# oppF Oligopeptide transport ATP-binding protein OppF, Escherichia coli

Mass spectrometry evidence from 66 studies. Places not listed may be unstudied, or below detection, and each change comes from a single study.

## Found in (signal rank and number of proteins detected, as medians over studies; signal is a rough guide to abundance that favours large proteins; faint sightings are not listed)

cultured cells (Escherichia coli with Piromyces finnis); no. 260 of 1600 (1 study)
cultured cells (Escherichia coli with Escherichia virus T7); no. 420 of 2700 (1 study)
cultured cells (Escherichia coli with Escherichia phage hildybeyeler); no. 480 of 2400 (1 study)
biofilm; no. 540 of 2100 (2 studies, 240 to 850)
cultured cells; no. 520 of 1700 (53 studies, middle half 390 to 780)
adhered cells; no. 420 of 1000 (1 study)
cultured cells (Escherichia coli with Eggerthella lenta); no. 490 of 1300 (1 study)

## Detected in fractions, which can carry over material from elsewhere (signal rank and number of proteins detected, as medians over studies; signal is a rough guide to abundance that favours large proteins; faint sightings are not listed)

cultured cells, membrane vesicles, gradient fraction 5; no. 60 of 2000 (1 study)
cultured cells, membrane vesicles, gradient fraction 4; no. 65 of 2000 (1 study)
cultured cells, membrane vesicles, gradient fraction 6; no. 76 of 2000 (1 study)
cultured cells, membrane vesicles, gradient fraction 3; no. 69 of 1600 (1 study)
cultured cells, membranes; no. 87 of 2000 (1 study)
cultured cells, membrane vesicles, gradient fraction 7; no. 93 of 2000 (1 study)
cultured cells, membrane vesicles, gradient fraction 11; no. 98 of 1900 (1 study)
cultured cells, membrane vesicles, gradient fraction 8; no. 100 of 2000 (1 study)
cultured cells, protein aggregates; no. 140 of 2400 (1 study)
cultured cells, membrane vesicles; no. 140 of 1500 (1 study)
cultured cells, Tris/Triton X-100-soluble fraction; no. 130 of 820 (1 study)
cultured cells, Tris/SDS-soluble fraction; no. 140 of 650 (1 study)
cultured cells, soluble high molecular weight fraction; no. 250 of 1800 (1 study)
cultured cells, inclusion bodies; no. 270 of 1100 (1 study)
cultured cells, insoluble fraction; no. 570 of 2000 (2 studies, 520 to 620)

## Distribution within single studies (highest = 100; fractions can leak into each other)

fractions of cultured cells: membrane vesicles, gradient fraction 4 100, membrane vesicles, gradient fraction 3 87, membrane vesicles, gradient fraction 5 84, membrane vesicles, gradient fraction 6 70, down to membrane vesicles 43
fractions of cultured cells: Tris/Triton X-100-soluble fraction 100, Tris/SDS-soluble fraction 80, Tris-soluble fraction 1

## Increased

dnaKJ and lon deletion vs wild type, in Escherichia coli MG1655 cells grown in LB: 1.7-fold (n=2)
norvaline added vs no addition, editing-deficient IleRS with clpB deletion, in Escherichia coli K-12 cells: 4-fold (n=4)
norvaline added vs no addition, editing-deficient IleRS, in Escherichia coli K-12 cells: 5-fold (n=4)
relA spoT double mutant vs wild type, in Escherichia coli MG1655 cultures grown to mid-log phase: 3.7-fold (n=3)
early stationary phase vs exponential phase, in Escherichia coli K-12 DH5α cells grown in M9LB medium: 1.4-fold (n=3)
exponential phase vs lag phase, in OOPS interphase (protein-RNA adducts) from UV-cross-linked Escherichia coli K-12 DH5α cells grown in M9LB medium: 1.7-fold (n=3)
hfq deletion vs wild type, in Escherichia coli K-12 MG1655 cells grown in Gutnick minimal medium and nitrogen-starved for 24 h: 2.9-fold (n=3)
K4M* strain vs K4e parental strain, during mevalonate production, in engineered formatotrophic Escherichia coli K4 strains carrying the mevalonate pathway plasmid: 2.5-fold (n=4)
evolved K4Me2 vs K4e parental strain, during mevalonate production, in engineered formatotrophic Escherichia coli K4 strains carrying the mevalonate pathway plasmid: 5.5-fold (n=4)
evolved K4Me1 vs K4e parental strain, in engineered formatotrophic Escherichia coli K4 strains: quantified only in K4Me1 (n=3)
glucose plus casamino acids vs glucose only, wild type, in Escherichia coli BW25113 cells grown in M9 minimal medium: 5.4-fold (n=3)
glucose plus casamino acids vs glucose only, argR deletion, in Escherichia coli BW25113 cells grown in M9 minimal medium: 8.3-fold (n=3)
glucose plus casamino acids vs glucose only, strain LY177, in Escherichia coli cells grown in M9 minimal medium: 5.3-fold (n=3)

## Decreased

human serum vs RPMI medium, 2 h, in Escherichia coli clinical strain B36 cells: 1.7-fold (n=6)
fur deletion vs wild type, anaerobic growth, in uropathogenic Escherichia coli CFT073 cells grown in MOPS glucose minimal medium: 3.2-fold (n=3)
aerobic vs anaerobic growth, wild type, in uropathogenic Escherichia coli CFT073 cells grown in MOPS glucose minimal medium: 2.2-fold (n=3)
fur deletion vs wild type, anaerobic growth, in Escherichia coli K-12 MG1655 cells grown in MOPS glucose minimal medium: 2.2-fold (n=3)
fur deletion vs wild type, aerobic growth, in Escherichia coli K-12 MG1655 cells grown in MOPS glucose minimal medium: 2.9-fold (n=3)
aerobic vs anaerobic growth, wild type, in Escherichia coli K-12 MG1655 cells grown in MOPS glucose minimal medium: 3.9-fold (n=3)
nitroxoline-resistant mutant M1 vs wild type, in Escherichia coli ATCC 25922 grown to early stationary phase in Mueller-Hinton broth: 1.6-fold (n=4)
nitroxoline-resistant mutant M10 vs wild type, in Escherichia coli ATCC 25922 grown to early stationary phase in Mueller-Hinton broth: 1.7-fold (n=4)
recA deletion vs wild type, both treated with ciprofloxacin, in Escherichia coli ATCC 25922 cultures in LB medium: 1.6-fold (n=6)
2,2'-dipyridyl (iron chelation) vs no chelator, in tusA deletion, in Escherichia coli BW25113 cells grown anaerobically in LB with nitrate: 2.7-fold (n=3)
0.05 mM IPTG vs no IPTG, phaB plasmid, in engineered E. coli strain MX203 cultures: 2.9-fold (n=3)

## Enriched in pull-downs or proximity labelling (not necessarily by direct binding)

phosphohistidine analog probe pull-down vs methyl control probe pull-down, in photoaffinity probe streptavidin pull-downs from Escherichia coli K-12 lysate: 5.3-fold (n=3)

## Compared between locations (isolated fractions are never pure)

Tris/Triton X-100-soluble fraction vs Tris-soluble fraction, in Escherichia coli K-12 MG1655 cells grown in LB to early stationary phase: 97-fold higher (n=3)
Tris/SDS-soluble fraction vs Tris-soluble fraction, in Escherichia coli K-12 MG1655 cells grown in LB to early stationary phase: 46-fold higher (n=3)